Title: CLTA – Clathrin light chain A in Homo sapiens [P09496] (entries 1 to 274 of 1096)

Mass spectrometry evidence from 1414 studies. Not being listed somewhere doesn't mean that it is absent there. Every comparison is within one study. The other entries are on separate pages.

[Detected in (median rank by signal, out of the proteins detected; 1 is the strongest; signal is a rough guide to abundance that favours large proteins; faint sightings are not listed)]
• entorhinal cortex; #120 of 4800 (1 study)
• aortic smooth muscle cells; #130 of 5300 (1 study)
• pheochromocytoma cells; #110 of 3600 (1 study)
• perirhinal cortex; #130 of 4900 (1 study)
• telencephalic organoids; #140 of 5900 (1 study)
• CA1 region of hippocampus; #140 of 5300 (1 study)
• motor cortex; #110 of 3000 (1 study)
• neurons; #170 of 5800 (1 study)
• iPSC-derived astrocytes (Homo sapiens with JC polyomavirus); #200 of 7600 (1 study)
• microglia; #210 of 7200 (1 study)
• double-positive cells; #200 of 5800 (1 study)
• germinal vesicle oocytes; #210 of 6000 (1 study)
• 2-cell embryo; #240 of 6100 (1 study)
• melanoma tumor; #180 of 2700 (1 study)
• SK-MEL-2 cells; #300 of 6600 (1 study)
• lymphoma cell lines; #370 of 9100 (1 study)
• hESC-derived organoids; #330 of 7200 (1 study)
• H1944 cells; #210 of 2700 (1 study)
• NT2 cells; #310 of 6100 (2 studies, 110 to 520)
• testicular peritubular cells; #210 of 2600 (2 studies, 180 to 240)
• temporal cortex; #290 of 4800 (2 studies, 280 to 290)
• H460 cells; #290 of 4800 (2 studies, 240 to 340)
• cerebral cortex; #310 of 5500 (5 studies, 240 to 470)
• cholangiocytes; #370 of 7500 (1 study)
• LPS141 cells; #340 of 6600 (1 study)
• valve interstitial cells; #370 of 7600 (1 study)
• iPSC-derived dopaminergic neurons; #400 of 8800 (1 study)
• endothelial colony forming cells; #410 of 8300 (1 study)
• PANC-1 and stellate cell co-culture; #210 of 2200 (1 study)
• Mono-Mac-6 cells; #350 of 6000 (1 study)
• HEL cells; #340 of 5500 (1 study)
• lung endothelial cells; #440 of 8500 (1 study)
• induced neurons; #370 of 5900 (5 studies, 200 to 1300)
• VL-17A cells; #380 of 6100 (1 study)
• HPNE cells; #350 of 4900 (1 study)
• kidney endothelial cells; #460 of 8500 (1 study)
• MM6 cells; #380 of 5900 (1 study)
• MAST109 cells; #470 of 8700 (1 study)
• neural progenitor cells; #380 of 5700 (5 studies, 280 to 880)
• U251 cells; #370 of 5400 (3 studies, 280 to 600)
• CaOV3 cells; #370 of 5000 (1 study)
• cardiac endothelial cells; #470 of 8400 (1 study)
• RMG-1 cells; #260 of 2500 (1 study)
• gingival fibroblasts (Homo sapiens with Human alphaherpesvirus 1); #370 of 5200 (1 study)
• HD-MB03 cells; #340 of 4300 (2 studies, 320 to 360)
• NIH:OVCAR-3 cells; #370 of 4900 (1 study)
• neural retina; #150 of 810 (1 study)
• Mast97 cells; #490 of 8700 (1 study)
• NCI-H23 cells; #390 of 5400 (2 studies, 350 to 440)
• brain endothelial cells; #490 of 8500 (1 study)
• A2780 cells; #420 of 6100 (4 studies, 260 to 960)
• aortic endothelial cells; #420 of 6100 (2 studies, 360 to 490)
• liver endothelial cells; #500 of 8400 (1 study)
• synovial fibroblasts; #350 of 4100 (2 studies, 120 to 580)
• Merkel cell carcinoma xenograft tumor (Homo sapiens with Mus musculus); #570 of 11000 (1 study)
• cortex-derived Silk-Ovarioids; #130 of 580 (1 study)
• nasal epithelium ALI culture; #360 of 4300 (1 study)
• AC16 cells; #450 of 6500 (2 studies, 400 to 500)
• iPSC-derived midbrain dopaminergic neurons; #460 of 6800 (2 studies, 330 to 600)
• WM239A cells; #480 of 7200 (1 study)
• substantia nigra; #400 of 4800 (3 studies, 320 to 1300)
• nasal epithelium ALI culture (Homo sapiens with Severe acute respiratory syndrome coronavirus 2); #380 of 4300 (1 study)
• HEK293 Flp-In cells; #530 of 8400 (1 study)
• blood outgrowth endothelial cells; #530 of 8300 (1 study)
• intestine; #270 of 2200 (1 study)
• EGI-1 cells; #440 of 5800 (1 study)
• OMM2.5 cells; #340 of 3400 (1 study)
• RD cells; #520 of 7700 (2 studies, 480 to 550)
• neuroblastoma cells; #290 of 2300 (2 studies, 250 to 320)
• colorectal adenoma; #430 of 5200 (2 studies, 380 to 480)
• KCNR cells; #560 of 8700 (1 study)
• Huh7 xenograft tumor (Homo sapiens with Mus musculus); #400 of 4400 (1 study)
• amniotic fluid cells; #310 of 2700 (1 study)
• differentiated neurons; #340 of 3200 (1 study)
• bone marrow mesenchymal stromal cells; #420 of 4800 (2 studies, 350 to 490)
• dorsolateral prefrontal cortex; #320 of 2800 (1 study)
• hTERT RPE-1 cells; #520 of 7100 (3 studies, 480 to 3200)
• stem cell-derived islets; #420 of 4700 (1 study)
• A549-ACE2 cells (Homo sapiens with Severe acute respiratory syndrome-related coronavirus); #470 of 5700 (1 study)
• hippocampus; #400 of 4100 (4 studies, 160 to 680)
• H1299 cells; #530 of 7300 (3 studies, 330 to 760)
• Flp-In 293 cells; #550 of 7700 (1 study)
• ES-2 cells; #440 of 4800 (1 study)
• SUIT-2 cells; #300 of 2300 (2 studies, 260 to 340)
• iPSC-derived macrophages; #430 of 4500 (4 studies, 130 to 1500)
• SKOV3-IP1 cells; #500 of 6300 (1 study)
• induced hepatocytes; #490 of 5900 (1 study)
• iPSC-derived cardiomyocyte differentiation culture; #430 of 4400 (1 study)
• LN-18 cells; #310 of 2300 (1 study)
• HFF-1 cells (Homo sapiens with Monkeypox virus); #360 of 3000 (1 study)
• BJ-5ta cells; #530 of 6400 (1 study)
• SNU-423 cells; #540 of 6600 (1 study)
• intrahepatic cholangiocarcinoma cell lines; #340 of 2700 (1 study)
• EBC-1 cells; #480 of 5000 (2 studies, 450 to 500)
• A-498 cells; #490 of 5300 (2 studies, 480 to 510)
• SK-N-SH cells (Homo sapiens with Japanese encephalitis virus); #380 of 3200 (1 study)
• LX-2 cells; #580 of 7300 (2 studies, 470 to 700)
• frontal cortex; #410 of 3500 (6 studies, 200 to 1300)
• leukemic stem/progenitor cells; #610 of 7800 (1 study)
• articular chondrocytes; #580 of 7200 (1 study)
• cerebral organoids; #520 of 5700 (6 studies, 420 to 2000)
• OPM-2 cells; #620 of 8100 (1 study)
• U1 cells (Homo sapiens with Human immunodeficiency virus 1); #560 of 6400 (1 study)
• kidney tubules; #490 of 5000 (1 study)
• medulla-derived Silk-Ovarioids; #170 of 580 (1 study)
• T-ALL cells; #480 of 4800 (2 studies, 430 to 540)
• dermal fibroblasts; #530 of 5700 (9 studies, middle half 360 to 1800)
• UT-7 cells; #540 of 5900 (1 study)
• OV81.2 cells; #600 of 7200 (1 study)
• NBL-S cells; #440 of 3900 (1 study)
• Ewing sarcoma cells; #610 of 7300 (1 study)
• pluripotent stem cells; #540 of 5600 (1 study)
• middle temporal gyrus; #410 of 3200 (1 study)
• SK-HEP-1 cells; #430 of 3600 (1 study)
• IGROV1 cells; #520 of 5200 (1 study)
• JHOC-5 cells; #600 of 6900 (2 studies, 380 to 820)
• neuroepithelial stem cells; #410 of 3200 (1 study)
• bone marrow mesenchymal progenitor cells; #430 of 3500 (1 study)
• MEG-01 cells; #620 of 7300 (2 studies, 540 to 700)
• SH-SY5Y cells; #610 of 7100 (16 studies, middle half 480 to 650)
• placental villi; #410 of 3200 (1 study)
• sensorimotor cortex; #410 of 3200 (1 study)
• SK-N-SH cells; #420 of 3300 (1 study)
• differentiated SH-SY5Y cells; #270 of 1300 (1 study)
• placental villi (Homo sapiens with Zika virus); #420 of 3200 (1 study)
• glomeruli; #460 of 3800 (2 studies, 400 to 520)
• A549 cells; #580 of 6200 (31 studies, middle half 330 to 1100)
• QBI-293 cells; #620 of 7000 (1 study)
• duodenum; #290 of 1500 (1 study)
• low-grade serous ovarian carcinoma cell lines; #550 of 5500 (1 study)
• HCT-15 cells; #570 of 5900 (2 studies, 55 to 1100)
• SK-N-SH cells (Homo sapiens with West Nile virus); #420 of 3200 (1 study)
• endometrial organoids; #240 of 1100 (1 study)
• Panc-1 cells; #550 of 5300 (9 studies, middle half 510 to 610)
• ERα-CALUX cells; #520 of 4700 (1 study)
• differentiated neural progenitor cells; #580 of 5900 (1 study)
• brain microvascular endothelial cells; #530 of 4900 (5 studies, 440 to 600)
• NB1 cells; #700 of 8300 (2 studies, 610 to 780)
• SK-OV-3 cells; #480 of 3900 (5 studies, 240 to 1900)
• PL-21 cells; #580 of 5700 (1 study)
• IMR-90 cells; #670 of 7500 (1 study)
• OVCAR-3 cells; #670 of 7300 (3 studies, 140 to 810)
• intestinal organoid monolayers (Homo sapiens with microbial community); #620 of 6300 (1 study)
• GAMG cells; #660 of 7000 (2 studies, 520 to 790)
• fibroblasts; #650 of 6800 (5 studies, 350 to 2600)
• liver sinusoidal endothelial cells; #660 of 6800 (1 study)
• choroid plexus organoids; #630 of 6300 (1 study)
• Hs68 cells; #270 of 1200 (1 study)
• Huh7 cells (Homo sapiens with Zika virus); #340 of 1800 (1 study)
• HSMM-C3 cells; #510 of 4100 (1 study)
• iPSC-derived myoblasts; #610 of 5700 (1 study)
• platelets; #450 of 3100 (7 studies, 210 to 880)
• 786-O cells; #380 of 2200 (1 study)
• LNCaP AI cells; #660 of 6700 (1 study)
• SK-MEL-239 cells; #550 of 4700 (1 study)
• ovarian tumor; #690 of 7300 (3 studies, 610 to 950)
• KGN cells; #520 of 4100 (3 studies, 360 to 620)
• myoblasts (Homo sapiens with Zika virus); #460 of 3300 (1 study)
• Burkitt lymphoma tumor; #570 of 4900 (1 study)
• KURAMOCHI cells; #590 of 5100 (1 study)
• SKM-1 cells; #640 of 6000 (1 study)
• peripheral blood AML blasts; #610 of 5500 (1 study)
• OCI-AML3 cells; #540 of 4300 (3 studies, 540 to 780)
• melanoma; #710 of 7300 (3 studies, 330 to 2200)
• mobilized peripheral blood CD34+ cells; #760 of 8300 (1 study)
• Huh7 cells (Homo sapiens with Poliovirus); #350 of 1800 (1 study)
• OCI cells; #450 of 2900 (1 study)
• monocyte-derived macrophages; #550 of 4300 (9 studies, middle half 290 to 620)
• adipose-derived stem cells; #460 of 3100 (1 study)
• AML cells; #650 of 6000 (3 studies, 210 to 1800)
• SIG-M5 cells; #640 of 5800 (1 study)
• prostate cancer cells; #710 of 7100 (3 studies, 480 to 1100)
• Huh7 cells; #700 of 6900 (13 studies, middle half 450 to 1100)
• prefrontal cortex; #340 of 1600 (3 studies, 330 to 350)
• peripheral blood mononuclear cells; #670 of 6300 (3 studies, 520 to 1200)
• MelJuSo cells; #600 of 5000 (2 studies, 240 to 970)
• H441 cells; #740 of 7600 (3 studies, 170 to 1200)
• HT-29 cells; #720 of 7100 (6 studies, 600 to 1700)
• HEK293A cells; #560 of 4400 (1 study)
• 22Rv1 cells; #610 of 5100 (8 studies, middle half 360 to 1400)
• bile duct; #250 of 880 (1 study)
• 2102Ep cells; #480 of 3200 (1 study)
• H1792 cells; #460 of 2900 (1 study)
• K562 cells; #670 of 6100 (21 studies, middle half 370 to 1300)
• KG-1a cells; #660 of 6000 (1 study)
• KG-1 cells; #670 of 6000 (1 study)
• proximal tubular epithelial cells; #690 of 6400 (1 study)
• induced pluripotent stem cells; #690 of 6400 (18 studies, middle half 410 to 1300)
• HSC-6 cells; #490 of 3200 (1 study)
• GSC456 glioblastoma stem cells; #730 of 7000 (1 study)
• liver metastasis; #730 of 7000 (1 study)
• neural stem cells; #800 of 8400 (2 studies, 590 to 1000)
• white matter; #440 of 2600 (5 studies, 300 to 1100)
• pancreatic neuroendocrine neoplasm; #740 of 7000 (1 study)
• AMO-1 cells; #560 of 3900 (2 studies, 480 to 640)
• coronary artery smooth muscle cells; #530 of 3600 (2 studies, 520 to 540)
• colon goblet cells; #730 of 6800 (1 study)
• EOL-1 cells; #680 of 5900 (1 study)
• HPAC cells; #440 of 2400 (3 studies, 310 to 1800)
• PC-3 cells; #720 of 6600 (8 studies, middle half 560 to 980)
• SCC61 cells; #520 of 3300 (1 study)
• OCI-AML5 cells; #690 of 5900 (1 study)
• A549 cells (Homo sapiens with Severe acute respiratory syndrome coronavirus 2); #610 of 4500 (3 studies, 280 to 820)
• NT2-D1 cells; #630 of 4800 (1 study)
• exocrine pancreas; #690 of 5800 (2 studies, 430 to 950)
• DU145 cells; #710 of 6200 (2 studies, 430 to 1000)
• SW1463 cells; #840 of 8600 (1 study)
• high-grade glioma; #540 of 3500 (2 studies, 510 to 560)
• OCI-AML2 cells; #660 of 5200 (2 studies)
• bone marrow mesenchymal stem cells; #490 of 2900 (2 studies, 330 to 650)
• SEM cells; #820 of 8100 (1 study)
• circulating osteoprogenitor cells; #490 of 2900 (1 study)
• thyroid gland; #580 of 4000 (3 studies, 580 to 1200)
• occipital cortex; #570 of 3800 (1 study)
• RPE1 cells; #570 of 3800 (4 studies, 470 to 2100)
• maternal-fetal contact region; #320 of 1200 (1 study)
• ACHN cells; #540 of 3400 (1 study)
• embryo; #320 of 1200 (1 study)
• HEL92.1.7 cells; #710 of 5800 (1 study)
• MDA-MB-231 cells; #600 of 4200 (39 studies, middle half 380 to 1100)
• HUVEC; #750 of 6500 (5 studies, 330 to 1000)
• MM.1S cells; #700 of 5600 (8 studies, middle half 540 to 860)
• foreskin fibroblasts; #510 of 3000 (3 studies, 460 to 710)
• glioblastoma; #670 of 5000 (6 studies, 280 to 1000)
• gastric cancer cell lines; #820 of 7500 (1 study)
• vertebra; #710 of 5700 (1 study)
• lung microvascular endothelial cells; #640 of 4600 (1 study)
• lung airway cells; #360 of 1500 (1 study)
• 143B cells; #640 of 4500 (1 study)
• THP-1 macrophages; #600 of 4000 (10 studies, middle half 350 to 760)
• SW480 cells; #780 of 6700 (8 studies, middle half 380 to 970)
• THP-1 cells (Homo sapiens with Mycobacterium marinum); #530 of 3100 (1 study)
• ML-2 cells; #730 of 5800 (1 study)
• umbilical vein endothelial cells; #610 of 4100 (6 studies, 470 to 1000)
• T-REx-293 cells; #910 of 8900 (1 study)
• blood platelets; #420 of 1900 (3 studies, 340 to 500)
• kidney tubular epithelial cells; #920 of 9200 (1 study)
• A549 cells (Homo sapiens with Influenza A virus); #810 of 7100 (4 studies, 330 to 1100)
• ovarian carcinoma; #640 of 4400 (1 study)
• U937 cells; #710 of 5400 (6 studies, 300 to 1300)
• amygdala; #400 of 1700 (1 study)
• lung alveoli; #400 of 1700 (1 study)
• Purkinje cells; #570 of 3400 (1 study)
• U2OS cells; #720 of 5400 (17 studies, middle half 500 to 1100)
• HepG2 cells; #760 of 6000 (20 studies, middle half 480 to 1700)
• SaOS-2 cells; #720 of 5400 (2 studies, 390 to 1000)
• LGG275 astrocytoma cells; #710 of 5300 (1 study)
• cortical neurons; #460 of 2200 (1 study)
• SD-1 cells; #740 of 5700 (1 study)
• monocyte-derived dendritic cells; #450 of 2100 (1 study)
• Huh7 cells (Homo sapiens with Dengue virus); #420 of 1800 (1 study)
• T cells; #580 of 3300 (4 studies, 380 to 890)
• spleen; #570 of 3200 (1 study)
• LP-1 cells; #900 of 8100 (1 study)
• NLF cells; #600 of 3600 (1 study)
• brain; #680 of 4700 (5 studies, 130 to 1200)
• head and neck squamous cell carcinoma tumor; #960 of 9200 (1 study)
• VCaP cells; #800 of 6300 (2 studies, 700 to 890)
• H4 cells; #720 of 5100 (1 study)
• T2 cells; #690 of 4700 (1 study)
• HEK293 cells; #780 of 5900 (48 studies, middle half 580 to 1300)
• mesenchymal stem cells; #700 of 4800 (4 studies, 540 to 860)
• patient-derived glioblastoma cells; #650 of 4100 (1 study)
• pancreatic β-like cell spheroids; #500 of 2400 (1 study)
• Kasumi-1 cells; #690 of 4500 (3 studies, 550 to 1100)
• mature monocyte-derived dendritic cells; #630 of 3800 (1 study)
• BLM cells; #900 of 7700 (1 study)
• ECRF24 cells; #600 of 3300 (1 study)
• HFF-1 cells; #710 of 4700 (4 studies, 320 to 830)
• HMC3 cells; #930 of 8100 (2 studies, 580 to 1300)
• U-87 MG cells; #750 of 5200 (4 studies, 230 to 1500)
• SET-2 cells; #800 of 5900 (1 study)
• H9 embryonic stem cells; #710 of 4600 (1 study)
• LUHMES cells; #720 of 4700 (2 studies, 560 to 880)